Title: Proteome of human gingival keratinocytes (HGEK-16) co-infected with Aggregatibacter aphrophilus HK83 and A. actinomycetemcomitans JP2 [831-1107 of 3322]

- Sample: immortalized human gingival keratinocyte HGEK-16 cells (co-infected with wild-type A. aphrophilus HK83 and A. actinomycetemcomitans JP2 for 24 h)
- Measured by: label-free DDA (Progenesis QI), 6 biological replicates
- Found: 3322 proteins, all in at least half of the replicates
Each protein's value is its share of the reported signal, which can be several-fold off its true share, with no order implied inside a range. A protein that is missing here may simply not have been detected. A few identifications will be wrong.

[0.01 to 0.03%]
symbol,protein,organism
ABCE1,ATP-binding cassette sub-family E member 1,Homo sapiens
ACAA2,"3-ketoacyl-CoA thiolase, mitochondrial",Homo sapiens
ACT75_03125,Superoxide dismutase,Aggregatibacter actinomycetemcomitans
ACT75_05985,Glutathione peroxidase,Aggregatibacter actinomycetemcomitans
ACTBL2,Beta-actin-like protein 2,Homo sapiens
ACTL6A,Actin-like protein 6A,Homo sapiens
ADK,Adenosine kinase,Homo sapiens
ADSS2,Adenylosuccinate synthetase isozyme 2,Homo sapiens
AGFG1,Arf-GAP domain and FG repeat-containing protein 1,Homo sapiens
AGPS,"Alkyldihydroxyacetonephosphate synthase, peroxisomal",Homo sapiens
AHSA1,Activator of 90 kDa heat shock protein ATPase homolog 1,Homo sapiens
AIFM1,"Apoptosis-inducing factor 1, mitochondrial",Homo sapiens
AIMP2,Aminoacyl tRNA synthase complex-interacting multifunctional protein 2,Homo sapiens
AK1,Adenylate kinase isoenzyme 1,Homo sapiens
AKR1A1,Aldo-keto reductase family 1 member A1,Homo sapiens
ALDH18A1,Delta-1-pyrroline-5-carboxylate synthase,Homo sapiens
ALDH3A2,Aldehyde dehydrogenase family 3 member A2,Homo sapiens
ALDH9A1,4-trimethylaminobutyraldehyde dehydrogenase,Homo sapiens
ANP32E,Acidic leucine-rich nuclear phosphoprotein 32 family member E,Homo sapiens
ANXA4,Annexin A4,Homo sapiens
AP1B1,AP-1 complex subunit beta-1,Homo sapiens
ARCN1,Coatomer subunit delta,Homo sapiens
ARF4,ADP-ribosylation factor 4,Homo sapiens
ARPC2,Actin-related protein 2/3 complex subunit 2,Homo sapiens
ARPC4,Actin-related protein 2/3 complex subunit 4,Homo sapiens
ARPP19,cAMP-regulated phosphoprotein 19,Homo sapiens
ASNA1,,Homo sapiens
ATP1B1,Sodium/potassium-transporting ATPase subunit beta-1,Homo sapiens
ATP2B4/ATP2B2,Plasma membrane calcium-transporting ATPase 4,Homo sapiens
ATP5MD,Up-regulated during skeletal muscle growth protein 5,Homo sapiens
ATP6V1A,V-type proton ATPase catalytic subunit A,Homo sapiens
ATP6V1B2,"V-type proton ATPase subunit B, brain isoform",Homo sapiens
ATXN2L,Ataxin-2-like protein,Homo sapiens
BAG3,BAG family molecular chaperone regulator 3,Homo sapiens
BANF1,Barrier-to-autointegration factor,Homo sapiens
BCAS2,Pre-mRNA-splicing factor SPF27,Homo sapiens
BTF3L4,Transcription factor BTF3 homolog 4,Homo sapiens
BUB3,Mitotic checkpoint protein BUB3,Homo sapiens
BZW1,Basic leucine zipper and W2 domain-containing protein 1,Homo sapiens
CAB39,Calcium-binding protein 39,Homo sapiens
CACYBP,Calcyclin-binding protein,Homo sapiens
CALD1,Caldesmon,Homo sapiens
CAPN2,Calpain-2 catalytic subunit,Homo sapiens
CAST,Calpastatin,Homo sapiens
CBX1,Chromobox protein homolog 1,Homo sapiens
CCAR2,Cell cycle and apoptosis regulator protein 2,Homo sapiens
CCDC58,Coiled-coil domain-containing protein 58,Homo sapiens
CD81,CD81 antigen,Homo sapiens
CHCHD3,MICOS complex subunit MIC19,Homo sapiens
CIAPIN1,Anamorsin,Homo sapiens
CIRBP,Cold-inducible RNA-binding protein,Homo sapiens
CLINT1,Clathrin interactor 1,Homo sapiens
CLNS1A,Methylosome subunit pICln,Homo sapiens
CLTA,Clathrin light chain A,Homo sapiens
CNN3,Calponin-3,Homo sapiens
COPB2,Coatomer subunit beta',Homo sapiens
COPE,Coatomer subunit epsilon,Homo sapiens
CORO1B,Coronin-1B,Homo sapiens
COX7A2,"Cytochrome c oxidase subunit 7A2, mitochondrial",Homo sapiens
CPNE1,Copine-1,Homo sapiens
CRK,Adapter molecule crk,Homo sapiens
CRYBG1,Beta/gamma crystallin domain-containing protein 1,Homo sapiens
CSNK2B,Casein kinase II subunit beta,Homo sapiens
CTBP2,C-terminal-binding protein 2,Homo sapiens
CYB5R1,NADH-cytochrome b5 reductase 1,Homo sapiens
DAD1,Dolichyl-diphosphooligosaccharide--protein glycosyltransferase subunit DAD1,Homo sapiens
DCTPP1,dCTP pyrophosphatase 1,Homo sapiens
DDB1,DNA damage-binding protein 1,Homo sapiens
DDX46,Probable ATP-dependent RNA helicase DDX46,Homo sapiens
DECR1,"2,4-dienoyl-CoA reductase [(3E)-enoyl-CoA-producing], mitochondrial",Homo sapiens
DFFA,DNA fragmentation factor subunit alpha,Homo sapiens
DHX15,ATP-dependent RNA helicase DHX15,Homo sapiens
DIAPH1,Protein diaphanous homolog 1,Homo sapiens
DNM1L,Dynamin-1-like protein,Homo sapiens
DSG2,Desmoglein-2,Homo sapiens
EFTUD2,116 kDa U5 small nuclear ribonucleoprotein component,Homo sapiens
EHD4,EH domain-containing protein 4,Homo sapiens
EIF1AX/EIF1AY,"Eukaryotic translation initiation factor 1A, X-chromosomal",Homo sapiens
EIF3A,Eukaryotic translation initiation factor 3 subunit A,Homo sapiens
EIF3C,Eukaryotic translation initiation factor 3 subunit C,Homo sapiens
EIF3K,Eukaryotic translation initiation factor 3 subunit K,Homo sapiens
EIF3M,Eukaryotic translation initiation factor 3 subunit M,Homo sapiens
EIF4A3,Eukaryotic initiation factor 4A-III,Homo sapiens
EIF4B,Eukaryotic translation initiation factor 4B,Homo sapiens
EIF4E,Eukaryotic translation initiation factor 4E,Homo sapiens
EIF4EBP1,Eukaryotic translation initiation factor 4E-binding protein 1,Homo sapiens
EIF4G2,Eukaryotic translation initiation factor 4 gamma 2,Homo sapiens
ELOB,Elongin-B,Homo sapiens
EMD,Emerin,Homo sapiens
EPHA2,Ephrin type-A receptor 2,Homo sapiens
FAF2,FAS-associated factor 2,Homo sapiens
FAM129B,Niban-like protein 1,Homo sapiens
FAM49B,Protein FAM49B,Homo sapiens
FAM98B,Protein FAM98B,Homo sapiens
FKBP9,Peptidyl-prolyl cis-trans isomerase FKBP9,Homo sapiens
GALNT2,Polypeptide N-acetylgalactosaminyltransferase 2,Homo sapiens
GANAB,Neutral alpha-glucosidase AB,Homo sapiens
GART,Trifunctional purine biosynthetic protein adenosine-3,Homo sapiens
GCLC,Glutamate--cysteine ligase catalytic subunit,Homo sapiens
GGCT,Gamma-glutamylcyclotransferase,Homo sapiens
GMPS,GMP synthase [glutamine-hydrolyzing],Homo sapiens
GNAI3,Guanine nucleotide-binding protein G(i) subunit alpha-3,Homo sapiens
GORASP2,Golgi reassembly-stacking protein 2,Homo sapiens
GRPEL1,"GrpE protein homolog 1, mitochondrial",Homo sapiens
GSS,Glutathione synthetase,Homo sapiens
H1-0,Histone H1.0,Homo sapiens
H3BN98,40S ribosomal protein S15a,Homo sapiens
HEBP1,Heme-binding protein 1,Homo sapiens
HEXB,Beta-hexosaminidase subunit beta,Homo sapiens
HIBADH,"3-hydroxyisobutyrate dehydrogenase, mitochondrial",Homo sapiens
HK1,Hexokinase-1,Homo sapiens
HMGB2,High mobility group protein B2,Homo sapiens
HNRNPUL1,Heterogeneous nuclear ribonucleoprotein U-like protein 1,Homo sapiens
HNRNPUL2,Heterogeneous nuclear ribonucleoprotein U-like protein 2,Homo sapiens
HSD17B12,Very-long-chain 3-oxoacyl-CoA reductase,Homo sapiens
HSD17B4,Peroxisomal multifunctional enzyme type 2,Homo sapiens
IGF2BP2,Insulin-like growth factor 2 mRNA-binding protein 2,Homo sapiens
IMMT,MICOS complex subunit MIC60,Homo sapiens
IMPDH2,Inosine-5'-monophosphate dehydrogenase 2,Homo sapiens
IPO7,Importin-7,Homo sapiens
ITGA2,Integrin alpha-2,Homo sapiens
ITGA3,Integrin alpha-3,Homo sapiens
ITGA5,Integrin alpha-5,Homo sapiens
KIF5B,Kinesin-1 heavy chain,Homo sapiens
KPNA3,Importin subunit alpha-4,Homo sapiens
KPNA6,Importin subunit alpha-7,Homo sapiens
LAD1,Ladinin-1,Homo sapiens
LARP1,La-related protein 1,Homo sapiens
LETM1,Mitochondrial proton/calcium exchanger protein,Homo sapiens
LGALS3BP,Galectin-3-binding protein,Homo sapiens
LMNB2,Lamin-B2,Homo sapiens
LRRC47,Leucine-rich repeat-containing protein 47,Homo sapiens
LRRFIP1,Leucine-rich repeat flightless-interacting protein 1,Homo sapiens
MAP2K1,Dual specificity mitogen-activated protein kinase kinase 1,Homo sapiens
MARCKSL1,MARCKS-related protein,Homo sapiens
MCFD2,Multiple coagulation factor deficiency protein 2,Homo sapiens
MCM2,DNA replication licensing factor MCM2,Homo sapiens
MCM3,DNA replication licensing factor MCM3,Homo sapiens
MCM4,DNA replication licensing factor MCM4,Homo sapiens
ME2,"NAD-dependent malic enzyme, mitochondrial",Homo sapiens
METAP2,Methionine aminopeptidase 2,Homo sapiens
MGST3,"Glutathione S-transferase 3, mitochondrial",Homo sapiens
MT-CO2,Cytochrome c oxidase subunit 2,Homo sapiens
MTAP,S-methyl-5'-thioadenosine phosphorylase,Homo sapiens
MTDH,Protein LYRIC,Homo sapiens
MYO1C,Unconventional myosin-Ic,Homo sapiens
NAA15/NAA16,"N-alpha-acetyltransferase 15, NatA auxiliary subunit",Homo sapiens
NDUFA4,Cytochrome c oxidase subunit NDUFA4,Homo sapiens
NDUFB11,"NADH dehydrogenase [ubiquinone] 1 beta subcomplex subunit 11, mitochondrial",Homo sapiens
NDUFB9,NADH dehydrogenase [ubiquinone] 1 beta subcomplex subunit 9,Homo sapiens
NDUFS6,"NADH dehydrogenase [ubiquinone] iron-sulfur protein 6, mitochondrial",Homo sapiens
NIT2,Omega-amidase NIT2,Homo sapiens
NMT1,Glycylpeptide N-tetradecanoyltransferase 1,Homo sapiens
NOP56,Nucleolar protein 56,Homo sapiens
NPEPPS,Puromycin-sensitive aminopeptidase,Homo sapiens
NPLOC4,Nuclear protein localization protein 4 homolog,Homo sapiens
NUCB2,Nucleobindin-2,Homo sapiens
NUDT1,Oxidized purine nucleoside triphosphate hydrolase,Homo sapiens
NUP62,Nuclear pore glycoprotein p62,Homo sapiens
NUP93,Nuclear pore complex protein Nup93,Homo sapiens
OGDH/OGDHL,2-oxoglutarate dehydrogenase complex component E1,Homo sapiens
OLA1,Obg-like ATPase 1,Homo sapiens
OR1M1,Olfactory receptor 1M1,Homo sapiens
OSTF1,Osteoclast-stimulating factor 1,Homo sapiens
PAK2,Serine/threonine-protein kinase PAK 2,Homo sapiens
PALLD,Palladin,Homo sapiens
PDHB,"Pyruvate dehydrogenase E1 component subunit beta, mitochondrial",Homo sapiens
PDLIM2,PDZ and LIM domain protein 2,Homo sapiens
PDXK,Pyridoxal kinase,Homo sapiens
PEA15,Astrocytic phosphoprotein PEA-15,Homo sapiens
PEF1,Peflin,Homo sapiens
PFDN1,Prefoldin subunit 1,Homo sapiens
PFDN4,Prefoldin subunit 4,Homo sapiens
PFKP,"ATP-dependent 6-phosphofructokinase, platelet type",Homo sapiens
PFN2,Profilin,Homo sapiens
PGLS,6-phosphogluconolactonase,Homo sapiens
PGRMC2,Membrane-associated progesterone receptor component 2,Homo sapiens
PHPT1,14 kDa phosphohistidine phosphatase,Homo sapiens
PLOD3,Multifunctional procollagen lysine hydroxylase and glycosyltransferase LH3,Homo sapiens
PON2,Serum paraoxonase/arylesterase 2,Homo sapiens
PPIL1,Peptidyl-prolyl cis-trans isomerase-like 1,Homo sapiens
PPM1G,Protein phosphatase 1G,Homo sapiens
PPP1R18,Phostensin,Homo sapiens
PPT1,Palmitoyl-protein thioesterase 1,Homo sapiens
PREP,Prolyl endopeptidase,Homo sapiens
PRMT5,Protein arginine N-methyltransferase 5,Homo sapiens
PRPF8,Pre-mRNA-processing-splicing factor 8,Homo sapiens
PSMA2,Proteasome subunit alpha type-2,Homo sapiens
PSMB5,Proteasome subunit beta type-5,Homo sapiens
PSMC4,26S proteasome regulatory subunit 6B,Homo sapiens
PSMD10,26S proteasome non-ATPase regulatory subunit 10,Homo sapiens
PSMD13,26S proteasome non-ATPase regulatory subunit 13,Homo sapiens
PSMD2,26S proteasome non-ATPase regulatory subunit 2,Homo sapiens
PSMD6,26S proteasome non-ATPase regulatory subunit 6,Homo sapiens
PSMD9,26S proteasome non-ATPase regulatory subunit 9,Homo sapiens
PTGR1,Prostaglandin reductase 1,Homo sapiens
PYCARD,Apoptosis-associated speck-like protein containing a CARD,Homo sapiens
RAB18,Ras-related protein Rab-18,Homo sapiens
RALY,RNA-binding protein Raly,Homo sapiens
RAP1B,Ras-related protein Rap-1b,Homo sapiens
RAP1GDS1,Rap1 GTPase-GDP dissociation stimulator 1,Homo sapiens
RBM14,RNA-binding protein 14,Homo sapiens
RBM39,RNA-binding protein 39,Homo sapiens
RCC2,Protein RCC2,Homo sapiens
RDX,Radixin,Homo sapiens
REXO2,"Oligoribonuclease, mitochondrial",Homo sapiens
RHOA,Transforming protein RhoA,Homo sapiens
RHOC,Rho-related GTP-binding protein RhoC,Homo sapiens
RPA2,Replication protein A 32 kDa subunit,Homo sapiens
RPL30,60S ribosomal protein L30,Homo sapiens
RPL32,Large ribosomal subunit protein eL32,Homo sapiens
RRM2,Ribonucleoside-diphosphate reductase subunit M2,Homo sapiens
RSL1D1,Ribosomal L1 domain-containing protein 1,Homo sapiens
RTRAF,"RNA transcription, translation and transport factor protein",Homo sapiens
SAE1,SUMO-activating enzyme subunit 1,Homo sapiens
SAFB,Scaffold attachment factor B1,Homo sapiens
SAR1A,Small COPII coat GTPase SAR1A,Homo sapiens
SARS1,"Serine--tRNA ligase, cytoplasmic",Homo sapiens
SCC1398_0200380,Glyceraldehyde-3-phosphate dehydrogenase,Aggregatibacter actinomycetemcomitans
SCC1398_0208810,Uncharacterized protein,Aggregatibacter actinomycetemcomitans
SEPTIN7,Septin-7,Homo sapiens
SERPINB1,Leukocyte elastase inhibitor,Homo sapiens
SF1,Splicing factor 1,Homo sapiens
SF3B2,Splicing factor 3B subunit 2,Homo sapiens
SF3B4,Splicing factor 3B subunit 4,Homo sapiens
SFXN1,Sideroflexin-1,Homo sapiens
SLC16A1,Monocarboxylate transporter 1,Homo sapiens
SLC38A2,Sodium-coupled neutral amino acid symporter 2,Homo sapiens
SLIRP,"SRA stem-loop-interacting RNA-binding protein, mitochondrial",Homo sapiens
SMNDC1,Survival of motor neuron-related-splicing factor 30,Homo sapiens
SNAP23,Synaptosomal-associated protein 23,Homo sapiens
SNRPA,U1 small nuclear ribonucleoprotein A,Homo sapiens
SNX2,Sorting nexin-2,Homo sapiens
SNX3,Sorting nexin-3,Homo sapiens
SPTLC1,Serine palmitoyltransferase 1,Homo sapiens
SRP14,Signal recognition particle 14 kDa protein,Homo sapiens
SRRM2,Serine/arginine repetitive matrix protein 2,Homo sapiens
SRSF4,Serine/arginine-rich splicing factor 4,Homo sapiens
SRSF9,Serine/arginine-rich splicing factor 9,Homo sapiens
ST13,Hsc70-interacting protein,Homo sapiens
STK24,Serine/threonine-protein kinase 24,Homo sapiens
SUCLA2,"Succinate--CoA ligase [ADP-forming] subunit beta, mitochondrial",Homo sapiens
TACSTD2,Tumor-associated calcium signal transducer 2,Homo sapiens
TAF15,TATA-binding protein-associated factor 2N,Homo sapiens
TCOF1,Treacle protein,Homo sapiens
TFAM,"Transcription factor A, mitochondrial",Homo sapiens
TGFBI,Transforming growth factor-beta-induced protein ig-h3,Homo sapiens
THRAP3,Thyroid hormone receptor-associated protein 3,Homo sapiens
TIMM13,Mitochondrial import inner membrane translocase subunit Tim13,Homo sapiens
TMEM165,Putative divalent cation/proton antiporter TMEM165,Homo sapiens
TOMM34,Mitochondrial import receptor subunit TOM34,Homo sapiens
TOP2A,DNA topoisomerase 2-alpha,Homo sapiens
TPD52,Tumor protein D52,Homo sapiens
TPR/PCM1,Nucleoprotein TPR,Homo sapiens
tpx,Thiol peroxidase,Aggregatibacter actinomycetemcomitans
TWF1,Twinfilin-1,Homo sapiens
UBE2C,Ubiquitin-conjugating enzyme E2 C,Homo sapiens
UBE2V2,Ubiquitin-conjugating enzyme E2 variant 2,Homo sapiens
UBTF,Nucleolar transcription factor 1,Homo sapiens
UBXN1,UBX domain-containing protein 1,Homo sapiens
UGDH,UDP-glucose 6-dehydrogenase,Homo sapiens
UGGT1,UDP-glucose:glycoprotein glucosyltransferase 1,Homo sapiens
UPF1,Regulator of nonsense transcripts 1,Homo sapiens
uraH,5-hydroxyisourate hydrolase,Aggregatibacter actinomycetemcomitans
VASP,Vasodilator-stimulated phosphoprotein,Homo sapiens
VPS26A,Vacuolar protein sorting-associated protein 26A,Homo sapiens
VTA1,Vacuolar protein sorting-associated protein VTA1 homolog,Homo sapiens
ZYX,Zyxin,Homo sapiens

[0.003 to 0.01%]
symbol,name
CTSC,Dipeptidyl peptidase 1
NDUFAB1,"Acyl carrier protein, mitochondrial"
NOMO1/NOMO2/NOMO3,BOS complex subunit NOMO1
PABPN1,Polyadenylate-binding protein 2
PSPC1,Paraspeckle component 1
RPS27L,Ribosomal protein eS27-like
SRP72,Signal recognition particle subunit SRP72
THUMPD1,THUMP domain-containing protein 1
TNPO1,Transportin-1